High-fat diet with fat inflammation versus control diet: visceral white adipose tissue proteome in male C57BL/6 mice

Male C57BL/6 mice ate a 60%-fat diet or a 10%-fat control diet for 8 weeks. The high-fat group here consists of mice classed as developing the typical adipose-tissue inflammation. Soluble proteins from visceral white fat were compared by data-independent acquisition mass spectrometry.

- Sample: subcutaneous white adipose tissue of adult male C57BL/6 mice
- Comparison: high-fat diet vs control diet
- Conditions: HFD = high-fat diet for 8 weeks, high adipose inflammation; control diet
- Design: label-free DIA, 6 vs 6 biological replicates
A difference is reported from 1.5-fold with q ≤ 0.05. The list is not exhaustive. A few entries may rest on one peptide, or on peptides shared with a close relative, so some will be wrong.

Of 5698 proteins tested, 186 were higher and 140 lower in “HFD” than in “control diet”.

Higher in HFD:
Arhgef10l (Rho guanine nucleotide exchange factor 10-like protein): 8.6x, 5/5 agree; Siae (Sialate O-acetylesterase): 8.6x, 4/4 agree; Mest (Mesoderm-specific transcript protein): 7.8x, 6/6 agree; Ltc4s (Leukotriene C4 synthase): 4.6x, 6/6 agree; Tjp2 (Tight junction protein 2): 4.5x, 6/6 agree; Gpd1l (Glycerol-3-phosphate dehydrogenase 1-like protein): 4.2x, 5/6 agree; Lep (Leptin): 4.1x, 6/6 agree; Vldlr (Very low-density lipoprotein receptor): 4x, 6/6 agree; Synpo2 (Synaptopodin-2): 4x, 6/6 agree; Mpdz (Multiple PDZ domain protein): 3.8x, 6/6 agree; Cidec (Lipid transferase CIDEC): 3.7x, 6/6 agree; Pdk4 ([Pyruvate dehydrogenase (acetyl-transferring)] kinase isozyme 4, mitochondrial): 3.5x, 6/6 agree; Fmnl3 (Formin-like protein 3): 3.3x, 4/4 agree; Mtnd5 (NADH-ubiquinone oxidoreductase chain 5): 3.3x, 6/6 agree; Lss (Lanosterol synthase): 3.3x, 6/6 agree; Prps1 (Ribose-phosphate pyrophosphokinase 1): 3.2x, 6/6 agree; Fads3 (Fatty acid desaturase 3): 3.2x, 6/6 agree; Dhrs7b (Dehydrogenase/reductase SDR family member 7B): 3.2x, 6/6 agree; Erg (Transcriptional regulator ERG): 3.2x, 6/6 agree; Hmgcs1 (Hydroxymethylglutaryl-CoA synthase, cytoplasmic): 3.1x, 6/6 agree; Pxdn (Peroxidasin homolog): 3.1x, 6/6 agree; Slc36a2 (Proton-coupled amino acid transporter 2): 3.1x, 6/6 agree; Dhcr24 (Delta(24)-sterol reductase): 3x, 6/6 agree; Slc66a3 (Solute carrier family 66 member 3): 3x, 6/6 agree.
Gk (Glycerol kinase): 2.9x, 6/6 agree; Fabp5 (Fatty acid-binding protein 5): 2.8x, 6/6 agree; Eri3 (ERI1 exoribonuclease 3): 2.8x, 3/3 agree; Mmd (Monocyte to macrophage differentiation factor): 2.7x, 6/6 agree; Tmem135 (Transmembrane protein 135): 2.7x, 6/6 agree; Gpc1 (Glypican-1): 2.7x, 6/6 agree; Lpgat1 (Acyl-CoA:lysophosphatidylglycerol acyltransferase 1): 2.7x, 6/6 agree; Acsl5 (Long-chain-fatty-acid--CoA ligase 5): 2.7x, 6/6 agree; Tmem167a (Protein kish-A): 2.6x, 6/6 agree; Icmt (Protein-S-isoprenylcysteine O-methyltransferase): 2.6x, 6/6 agree; Loxhd1 (Lipoxygenase homology domain-containing protein 1): 2.6x, 6/6 agree; Aqp7 (Aquaporin-7): 2.6x, 6/6 agree; F9 (Coagulation factor IX): 2.5x, 6/6 agree; Acsl1 (Long-chain-fatty-acid--CoA ligase 1): 2.5x, 6/6 agree; Yipf5 (Protein YIPF5): 2.5x, 5/5 agree; Dst (Dystonin): 2.5x, 6/6 agree; Cd59a (CD59A glycoprotein): 2.5x, 6/6 agree; Vim (Vimentin): 2.3x, 6/6 agree; Ano10 (Anoctamin-10): 2.3x, 6/6 agree; Atxn2 (Ataxin-2): 2.3x, 6/6 agree; Palld (Palladin): 2.3x, 6/6 agree; Aaas (Aladin): 2.3x, 6/6 agree; Palmd (Palmdelphin): 2.3x, 6/6 agree; Hycc2 (Hyccin 2): 2.2x, 6/6 agree.
Rft1 (Man(5)GlcNAc(2)-PP-dolichol translocation protein RFT1): 2.2x, 6/6 agree; Heph (Hephaestin): 2.2x, 6/6 agree; B4galt7 (Beta-1,4-galactosyltransferase 7): 2.2x, 6/6 agree; Nufip2 (FMR1-interacting protein NUFIP2): 2.2x, 6/6 agree; Tanc1 (Protein TANC1): 2.2x, 6/6 agree; Sec63 (Translocation protein SEC63 homolog): 2.2x, 6/6 agree; Chpt1 (Cholinephosphotransferase 1): 2.2x, 6/6 agree; Mme (Neprilysin): 2.1x, 6/6 agree; Prxl2a (Peroxiredoxin-like 2A): 2.1x, 6/6 agree; Jpt2 (Jupiter microtubule associated homolog 2): 2.1x, 5/6 agree; Gnpat (Dihydroxyacetone phosphate acyltransferase): 2.1x, 6/6 agree; Bcat1 (Branched-chain-amino-acid aminotransferase, cytosolic): 2.1x, 6/6 agree; Bcl2l13 (Bcl-2-like protein 13): 2.1x, 6/6 agree; Sec22a (Vesicle-trafficking protein SEC22a): 2.1x, 6/6 agree; Use1 (Vesicle transport protein USE1): 2.1x, 6/6 agree; Anxa6 (Annexin A6): 2.1x, 6/6 agree; Q91V76 (Ester hydrolase C11orf54 homolog): 2.1x, 6/6 agree; Cyp4b1 (Cytochrome P450 4B1): 2x, 6/6 agree; Abhd6 (Monoacylglycerol lipase ABHD6): 2x, 6/6 agree; Ubl3 (Ubiquitin-like protein 3): 2x, 6/6 agree; Cyb5b (Cytochrome b5 type B): 2x, 6/6 agree; Lpin2 (Phosphatidate phosphatase LPIN2): 2x, 5/5 agree; Pex19 (Peroxisomal biogenesis factor 19): 2x, 6/6 agree; Slc7a10 (Asc-type amino acid transporter 1): 2x, 6/6 agree.
Trim67 (Tripartite motif-containing protein 67): 2x, 6/6 agree; Mgll (Monoglyceride lipase): 2x, 6/6 agree; Slc6a13 (Sodium- and chloride-dependent GABA transporter 2): 2x, 6/6 agree; Ier3ip1 (Immediate early response 3-interacting protein 1): 2x, 6/6 agree; Hsd17b4 (Peroxisomal multifunctional enzyme type 2): 2x, 6/6 agree; Atl3 (Atlastin-3): 2x, 6/6 agree; Slc4a7 (Sodium bicarbonate cotransporter 3): 1.9x, 6/6 agree; Ermp1 (Endoplasmic reticulum metallopeptidase 1): 1.9x, 6/6 agree; Ncaph (Condensin complex subunit 2): 1.9x, 6/6 agree; Cyp4v2 (Cytochrome P450 4V2): 1.9x, 6/6 agree; Ccdc25 (Coiled-coil domain-containing protein 25): 1.9x, 6/6 agree; Sbds (Ribosome maturation protein SBDS): 1.9x, 6/6 agree; Cavin1 (Caveolae-associated protein 1): 1.9x, 6/6 agree; Sorbs1 (Sorbin and SH3 domain-containing protein 1): 1.9x, 6/6 agree; Hspa12b (Heat shock 70 kDa protein 12B): 1.9x, 6/6 agree; Smpd2 (Sphingomyelin phosphodiesterase 2): 1.9x, 6/6 agree; Psme4 (Proteasome activator complex subunit 4): 1.9x, 6/6 agree; Golt1b (Vesicle transport protein GOT1B): 1.9x, 6/6 agree; Pakap (PALM2-AKAP2 fusion protein): 1.9x, 6/6 agree; Gnao1 (Guanine nucleotide-binding protein G(o) subunit alpha): 1.9x, 6/6 agree; Ube2j1 (Ubiquitin-conjugating enzyme E2 J1): 1.9x, 6/6 agree; Septin9 (Septin-9): 1.9x, 6/6 agree; Prdm16 (Histone-lysine N-methyltransferase PRDM16): 1.9x, 6/6 agree; Fitm2 (Acyl-coenzyme A diphosphatase FITM2): 1.8x, 6/6 agree.
Adam10 (Disintegrin and metalloproteinase domain-containing protein 10): 1.8x, 6/6 agree; Lman2 (Vesicular integral-membrane protein VIP36): 1.8x, 6/6 agree; Adgre5 (Adhesion G protein-coupled receptor E5): 1.8x, 6/6 agree; Pafah2 (Platelet-activating factor acetylhydrolase 2, cytoplasmic): 1.8x, 6/6 agree; Nln (Neurolysin, mitochondrial): 1.8x, 6/6 agree; Itga7 (Integrin alpha-7): 1.8x, 6/6 agree; Ufsp2 (Ufm1-specific protease 2): 1.8x, 6/6 agree; Decr1 (2,4-dienoyl-CoA reductase [(3E)-enoyl-CoA-producing], mitochondrial): 1.8x, 6/6 agree; Fam98a (Protein FAM98A): 1.8x, 6/6 agree; Hspa12a (Heat shock 70 kDa protein 12A): 1.8x, 6/6 agree; Fkbp7 (Peptidyl-prolyl cis-trans isomerase FKBP7): 1.8x, 6/6 agree; Hsd17b12 (Very-long-chain 3-oxoacyl-CoA reductase): 1.8x, 6/6 agree; Abhd16a (Phosphatidylserine lipase ABHD16A): 1.8x, 6/6 agree; Apmap (Adipocyte plasma membrane-associated protein): 1.8x, 6/6 agree; Arf2 (ADP-ribosylation factor 2): 1.8x, 4/4 agree; Optn (Optineurin): 1.8x, 6/6 agree; Atl1 (Atlastin-1): 1.8x, 6/6 agree; Agpat3 (1-acyl-sn-glycerol-3-phosphate acyltransferase gamma): 1.8x, 6/6 agree; Castor1 (Cytosolic arginine sensor for mTORC1 subunit 1): 1.8x, 6/6 agree; Bcar1 (Breast cancer anti-estrogen resistance protein 1): 1.8x, 6/6 agree; Adcy5 (Adenylate cyclase type 5): 1.8x, 6/6 agree; Oxct1 (Succinyl-CoA:3-ketoacid coenzyme A transferase 1, mitochondrial): 1.8x, 6/6 agree; Aifm2 (Ferroptosis suppressor protein 1): 1.8x, 6/6 agree; Wasl (Actin nucleation-promoting factor WASL): 1.8x, 6/6 agree.
Carhsp1 (Calcium-regulated heat stable protein 1): 1.7x, 6/6 agree; Tln2 (Talin-2): 1.7x, 6/6 agree; Sparcl1 (SPARC-like protein 1): 1.7x, 6/6 agree; Afdn (Afadin): 1.7x, 6/6 agree; Cobll1 (Cordon-bleu protein-like 1): 1.7x, 6/6 agree; Acadm (Medium-chain specific acyl-CoA dehydrogenase, mitochondrial): 1.7x, 6/6 agree; Cstb (Cystatin-B): 1.7x, 6/6 agree; Tmem33 (Transmembrane protein 33): 1.7x, 6/6 agree; Serpinh1 (Serpin H1): 1.7x, 6/6 agree; Sorbs3 (Vinexin): 1.7x, 6/6 agree; Ephx1 (Epoxide hydrolase 1): 1.7x, 6/6 agree; Myh10 (Myosin-10): 1.7x, 6/6 agree; Prune1 (Exopolyphosphatase PRUNE1): 1.7x, 6/6 agree; Ttc7b (Tetratricopeptide repeat protein 7B): 1.7x, 6/6 agree; Rmdn3 (Regulator of microtubule dynamics protein 3): 1.7x, 6/6 agree; Tuba3a (Tubulin alpha-3 chain): 1.7x, 6/6 agree; Nedd4l (E3 ubiquitin-protein ligase NEDD4-like): 1.7x, 6/6 agree; Lpcat3 (Lysophospholipid acyltransferase 5): 1.7x, 6/6 agree; Ghdc (GH3 domain-containing protein): 1.7x, 6/6 agree; P3h1 (Prolyl 3-hydroxylase 1): 1.7x, 6/6 agree; Mical3 ([F-actin]-monooxygenase MICAL3): 1.7x, 6/6 agree; Hm13 (Signal peptide peptidase): 1.7x, 6/6 agree; Entpd5 (Ectonucleoside triphosphate diphosphohydrolase 5): 1.7x, 6/6 agree; Tbc1d9b (TBC1 domain family member 9B): 1.6x, 6/6 agree.
Abcb6 (ATP-binding cassette sub-family B member 6): 1.6x, 6/6 agree; Fam177a1 (Protein FAM177A1): 1.6x, 6/6 agree; Tubb4b (Tubulin beta-4B chain): 1.6x, 6/6 agree; Ehbp1l1 (EH domain-binding protein 1-like protein 1): 1.6x, 6/6 agree; B3gat3 (Galactosylgalactosylxylosylprotein 3-beta-glucuronosyltransferase 3): 1.6x, 5/6 agree; Dhrs1 (Dehydrogenase/reductase SDR family member 1): 1.6x, 6/6 agree; Mfsd8 (Major facilitator superfamily domain-containing protein 8): 1.6x, 6/6 agree; Timm17a (Mitochondrial import inner membrane translocase subunit Tim17-A): 1.6x, 6/6 agree; Fbxo21 (F-box only protein 21): 1.6x, 6/6 agree; Rab9a (Ras-related protein Rab-9A): 1.6x, 6/6 agree; Rab3gap2 (Rab3 GTPase-activating protein non-catalytic subunit): 1.6x, 6/6 agree; Acadl (Long-chain specific acyl-CoA dehydrogenase, mitochondrial): 1.6x, 6/6 agree; Cyb5r3 (NADH-cytochrome b5 reductase 3): 1.6x, 6/6 agree; Arhgap18 (Rho GTPase-activating protein 18): 1.6x, 6/6 agree; Myh9 (Myosin-9): 1.6x, 6/6 agree; Actn4 (Alpha-actinin-4): 1.6x, 6/6 agree; Bgn (Biglycan): 1.6x, 6/6 agree; Tmem11 (Transmembrane protein 11, mitochondrial): 1.6x, 6/6 agree; Myadm (Myeloid-associated differentiation marker): 1.6x, 6/6 agree; Pigt (GPI-anchor transamidase component PIGT): 1.6x, 6/6 agree; Lgals1 (Galectin-1): 1.6x, 6/6 agree; Fermt2 (Fermitin family homolog 2): 1.6x, 6/6 agree; Pde2a (cGMP-dependent 3',5'-cyclic phosphodiesterase): 1.6x, 6/6 agree; Csrp1 (Cysteine and glycine-rich protein 1): 1.6x, 6/6 agree.
Adrm1 (Proteasomal ubiquitin receptor ADRM1): 1.5x, 6/6 agree; Slc25a20 (Mitochondrial carnitine/acylcarnitine carrier protein): 1.5x, 6/6 agree; Dusp3 (Dual specificity protein phosphatase 3): 1.5x, 6/6 agree; Epb41l2 (Band 4.1-like protein 2): 1.5x, 6/6 agree; Pald1 (Paladin): 1.5x, 6/6 agree; Eci2 (Enoyl-CoA delta isomerase 2): 1.5x, 6/6 agree; Nap1l1 (Nucleosome assembly protein 1-like 1): 1.5x, 6/6 agree; Bag6 (Large proline-rich protein BAG6): 1.5x, 6/6 agree; Gucy1b1 (Guanylate cyclase soluble subunit beta-1): 1.5x, 6/6 agree; Epn2 (Epsin-2): 1.5x, 6/6 agree; Vapb (Vesicle-associated membrane protein-associated protein B): 1.5x, 6/6 agree; Tm9sf4 (Transmembrane 9 superfamily member 4): 1.5x, 6/6 agree; Cog6 (Conserved oligomeric Golgi complex subunit 6): 1.5x, 6/6 agree; Tmed1 (Transmembrane emp24 domain-containing protein 1): 1.5x, 6/6 agree; Arcn1 (Coatomer subunit delta): 1.5x, 6/6 agree; Snd1 (Staphylococcal nuclease domain-containing protein 1): 1.5x, 6/6 agree; Tmed9 (Transmembrane emp24 domain-containing protein 9): 1.5x, 6/6 agree; Acox3 (Peroxisomal acyl-coenzyme A oxidase 3): 1.5x, 6/6 agree.

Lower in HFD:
Acly (ATP-citrate synthase): 7.4x, 6/6 agree; Plac8 (Placenta-specific gene 8 protein): 7.4x, 6/6 agree; Cyp2f2 (Cytochrome P450 2F2): 7.1x, 4/4 agree; Pbxip1 (Pre-B-cell leukemia transcription factor-interacting protein 1): 6.6x, 5/5 agree; Thrsp (Thyroid hormone-inducible hepatic protein): 6.3x, 6/6 agree; Hsd11b1 (11-beta-hydroxysteroid dehydrogenase 1): 5.7x, 6/6 agree; Inmt (Indolethylamine N-methyltransferase): 4.7x, 6/6 agree; Ppl (Periplakin): 4.2x, 4/4 agree; Dffa (DNA fragmentation factor subunit alpha): 4.1x, 5/5 agree; Mid1ip1 (Mid1-interacting protein 1): 3.9x, 3/3 agree; Acaca (Acetyl-CoA carboxylase 1): 3.7x, 6/6 agree; Aacs (Acetoacetyl-CoA synthetase): 3.6x, 6/6 agree; Pid1 (PTB-containing, cubilin and LRP1-interacting protein): 3.4x, 6/6 agree; Ear2 (Eosinophil cationic protein 2): 3.4x, 6/6 agree; Cd209b (CD209 antigen-like protein B): 3.3x, 6/6 agree; Tst (Thiosulfate sulfurtransferase): 3.3x, 6/6 agree; Adh7 (All-trans-retinol dehydrogenase [NAD(+)] ADH7): 3.3x, 6/6 agree; Tmod2 (Tropomodulin-2): 3x, 5/5 agree; Tnfaip8l2 (Tumor necrosis factor alpha-induced protein 8-like protein 2): 3x, 6/6 agree; Th (Tyrosine 3-monooxygenase): 3x, 5/5 agree; Orm1 (Alpha-1-acid glycoprotein 1): 2.9x, 6/6 agree; Mto1 (5-taurinomethyluridine-[tRNA] synthase subunit MTO1, mitochondrial): 2.8x, 3/3 agree; Fth1 (Ferritin heavy chain): 2.7x, 6/6 agree; Ace (Angiotensin-converting enzyme): 2.7x, 6/6 agree; Oas1a (2'-5'-oligoadenylate synthase 1A): 2.7x, 5/5 agree; Dpyd (Dihydropyrimidine dehydrogenase [NADP(+)]): 2.7x, 6/6 agree; Gpd2 (Glycerol-3-phosphate dehydrogenase, mitochondrial): 2.6x, 6/6 agree; Apbb1ip (Amyloid beta A4 precursor protein-binding family B member 1-interacting protein): 2.6x, 6/6 agree; Itga11 (Integrin alpha-11): 2.6x, 2/2 agree; Mup20 (Major urinary protein 20): 2.6x, 6/6 agree.
Mustn1 (Musculoskeletal embryonic nuclear protein 1): 2.6x, 6/6 agree; Prg2 (Bone marrow proteoglycan): 2.6x, 6/6 agree; C8b (Complement component C8 beta chain): 2.5x, 6/6 agree; Cpa3 (Mast cell carboxypeptidase A): 2.5x, 6/6 agree; Gsta4 (Glutathione S-transferase A4): 2.5x, 6/6 agree; C8a (Complement component C8 alpha chain): 2.5x, 6/6 agree; Cryab (Alpha-crystallin B chain): 2.5x, 6/6 agree; Ly9 (T-lymphocyte surface antigen Ly-9): 2.5x, 5/5 agree; Acacb (Acetyl-CoA carboxylase 2): 2.4x, 6/6 agree; Fasn (Fatty acid synthase): 2.4x, 6/6 agree; Clec10a (C-type lectin domain family 10 member A): 2.4x, 6/6 agree; Sult1e1 (Sulfotransferase 1E1): 2.4x, 6/6 agree; Procr (Endothelial protein C receptor): 2.4x, 6/6 agree; Prodh (Proline dehydrogenase 1, mitochondrial): 2.4x, 6/6 agree; Snx5 (Sorting nexin-5): 2.4x, 6/6 agree; Ndufv3 (NADH dehydrogenase [ubiquinone] flavoprotein 3, mitochondrial): 2.4x, 6/6 agree; Thbd (Thrombomodulin): 2.3x, 6/6 agree; C8g (Complement component C8 gamma chain): 2.3x, 6/6 agree; Cbr2 (Carbonyl reductase [NADPH] 2): 2.3x, 6/6 agree; Podn (Podocan): 2.2x, 6/6 agree; Capg (Macrophage-capping protein): 2.2x, 6/6 agree; Ctsc (Dipeptidyl peptidase 1): 2.2x, 6/6 agree; Epx (Eosinophil peroxidase): 2.2x, 6/6 agree; Gnpnat1 (Glucosamine 6-phosphate N-acetyltransferase): 2.2x, 6/6 agree; Cd209d (CD209 antigen-like protein D): 2.2x, 6/6 agree; Cd163 (Scavenger receptor cysteine-rich type 1 protein M130): 2.2x, 6/6 agree; Grn (Progranulin): 2.2x, 6/6 agree; Tktl2 (Transketolase-like protein 2): 2.2x, 6/6 agree; Smim1 (Small integral membrane protein 1): 2.2x, 6/6 agree; Asah1 (Acid ceramidase): 2.2x, 6/6 agree.
Pld2 (Phospholipase D2): 2.1x, 4/4 agree; Cybb (NADPH oxidase 2): 2.1x, 6/6 agree; Cyp2e1 (Cytochrome P450 2E1): 2.1x, 6/6 agree; Vamp8 (Vesicle-associated membrane protein 8): 2.1x, 6/6 agree; C1s2 (Complement C1s-1 subcomponent): 2.1x, 6/6 agree; Lrrc17 (Leucine-rich repeat-containing protein 17): 2.1x, 6/6 agree; Suclg2 (Succinate--CoA ligase [GDP-forming] subunit beta, mitochondrial): 2.1x, 6/6 agree; Dnm1 (Dynamin-1): 2.1x, 6/6 agree; Septin6 (Septin-6): 2.1x, 6/6 agree; Ifitm3 (Interferon-induced transmembrane protein 3): 2.1x, 6/6 agree; P01786 (Ig heavy chain V region MOPC 47A): 2.1x, 6/6 agree; Pdk1 ([Pyruvate dehydrogenase (acetyl-transferring)] kinase isozyme 1, mitochondrial): 2.1x, 6/6 agree; Mrc1 (Macrophage mannose receptor 1): 2.1x, 6/6 agree; Acss1 (Acetyl-coenzyme A synthetase 2-like, mitochondrial): 2x, 6/6 agree; Ear1 (Eosinophil cationic protein 1): 2x, 6/6 agree; Sgpp1 (Sphingosine-1-phosphate phosphatase 1): 2x, 5/5 agree; Cdo1 (Cysteine dioxygenase type 1): 2x, 6/6 agree; Folr2 (Folate receptor beta): 2x, 6/6 agree; Clpp (ATP-dependent Clp protease proteolytic subunit, mitochondrial): 2x, 6/6 agree; Tp53rkb (EKC/KEOPS complex subunit Tp53rkb): 2x, 6/6 agree; Serpinb1a (Leukocyte elastase inhibitor A): 2x, 6/6 agree; Scd1 (Acyl-CoA desaturase 1): 2x, 6/6 agree; Coq8a (Atypical kinase COQ8A, mitochondrial): 2x, 6/6 agree; Nucb2 (Nucleobindin-2): 2x, 6/6 agree; Ralbp1 (RalA-binding protein 1): 2x, 5/5 agree; Ifi205a (Interferon-activable protein 205-A): 1.9x, 6/6 agree; Actl6a (Actin-like protein 6A): 1.9x, 6/6 agree; Alb (Albumin): 1.9x, 6/6 agree; Hgfac (Hepatocyte growth factor activator serine protease): 1.9x, 6/6 agree; Mrps18c (Small ribosomal subunit protein bS18m): 1.9x, 5/5 agree.
Lyve1 (Lymphatic vessel endothelial hyaluronic acid receptor 1): 1.9x, 6/6 agree; Pygl (Glycogen phosphorylase, liver form): 1.9x, 6/6 agree; Dab2 (Disabled homolog 2): 1.9x, 6/6 agree; Nudt8 (Mitochondrial coenzyme A diphosphatase NUDT8): 1.9x, 5/5 agree; C1qa (Complement C1q subcomponent subunit A): 1.8x, 6/6 agree; Mapk12 (Mitogen-activated protein kinase 12): 1.8x, 6/6 agree; Ppt1 (Palmitoyl-protein thioesterase 1): 1.8x, 6/6 agree; Macrod1 (ADP-ribose glycohydrolase MACROD1): 1.8x, 6/6 agree; Apex1 (DNA repair nuclease/redox regulator APEX1): 1.8x, 6/6 agree; Phyhd1 (Phytanoyl-CoA dioxygenase domain-containing protein 1): 1.8x, 6/6 agree; F12 (Coagulation factor XII): 1.8x, 6/6 agree; Alox5 (Polyunsaturated fatty acid 5-lipoxygenase): 1.8x, 6/6 agree; Tiprl (TIP41-like protein): 1.8x, 6/6 agree; Mpi (Mannose-6-phosphate isomerase): 1.8x, 6/6 agree; Fkbp5 (Peptidyl-prolyl cis-trans isomerase FKBP5): 1.7x, 6/6 agree; Got2 (Aspartate aminotransferase, mitochondrial): 1.7x, 6/6 agree; Ube2l6 (Ubiquitin/ISG15-conjugating enzyme E2 L6): 1.7x, 5/5 agree; Sfxn1 (Sideroflexin-1): 1.7x, 6/6 agree; Gcat (2-amino-3-ketobutyrate coenzyme A ligase, mitochondrial): 1.7x, 6/6 agree; Ndufb3 (NADH dehydrogenase [ubiquinone] 1 beta subcomplex subunit 3): 1.7x, 6/6 agree; Ndufaf7 (Protein arginine methyltransferase NDUFAF7, mitochondrial): 1.7x, 6/6 agree; Sh3gl1 (Endophilin-A2): 1.7x, 6/6 agree; Parl (Presenilin-associated rhomboid-like protein, mitochondrial): 1.7x, 6/6 agree; Add1 (Alpha-adducin): 1.6x, 6/6 agree; Pgm3 (Phosphoacetylglucosamine mutase): 1.6x, 6/6 agree; Ndrg1 (Protein NDRG1): 1.6x, 5/6 agree; Kng1 (Kininogen-1): 1.6x, 6/6 agree; Srsf7 (Serine/arginine-rich splicing factor 7): 1.6x, 6/6 agree; Pacs1 (Phosphofurin acidic cluster sorting protein 1): 1.6x, 6/6 agree; Commd6 (COMM domain-containing protein 6): 1.6x, 6/6 agree.
Aldh2 (Aldehyde dehydrogenase, mitochondrial): 1.6x, 6/6 agree; Bcat2 (Branched-chain-amino-acid aminotransferase, mitochondrial): 1.6x, 6/6 agree; Mif (Macrophage migration inhibitory factor): 1.6x, 6/6 agree; Tkt (Transketolase): 1.6x, 6/6 agree; Gstt3 (Glutathione S-transferase theta-3): 1.6x, 6/6 agree; Gon7 (EKC/KEOPS complex subunit GON7): 1.6x, 6/6 agree; Ahcy (Adenosylhomocysteinase): 1.6x, 6/6 agree; Aldh1a1 (Aldehyde dehydrogenase 1A1): 1.6x, 6/6 agree; Srp54 (Signal recognition particle subunit SRP54): 1.6x, 6/6 agree; Ppm1a (Protein phosphatase 1A): 1.5x, 6/6 agree; Asl (Argininosuccinate lyase): 1.5x, 6/6 agree; Uck1 (Uridine-cytidine kinase 1): 1.5x, 6/6 agree; Ugp2 (UTP--glucose-1-phosphate uridylyltransferase): 1.5x, 6/6 agree; Ppa2 (Inorganic pyrophosphatase 2, mitochondrial): 1.5x, 5/6 agree; Cryl1 (Lambda-crystallin homolog): 1.5x, 6/6 agree; Nqo2 (Ribosyldihydronicotinamide dehydrogenase [quinone]): 1.5x, 6/6 agree; Acy1 (Aminoacylase-1): 1.5x, 6/6 agree; Pcbp2 (Poly(rC)-binding protein 2): 1.5x, 6/6 agree.

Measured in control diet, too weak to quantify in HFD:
Phka1 (Phosphorylase b kinase regulatory subunit alpha, skeletal muscle isoform): 5/6 replicates; Tmem256 (Transmembrane protein 256): 5/6 replicates.

Leptin rises about fourfold, in line with fat-mass expansion. Cidec, Vldlr and the sterol-synthesis enzymes Hmgcs1, lanosterol synthase and Dhcr24 also increase. Lipogenic enzymes (Acly, Acaca, Aacs) together with Thrsp and Mid1ip1 decrease, and several macrophage and eosinophil markers (Mrc1, Cd209b, Ear2) are lower.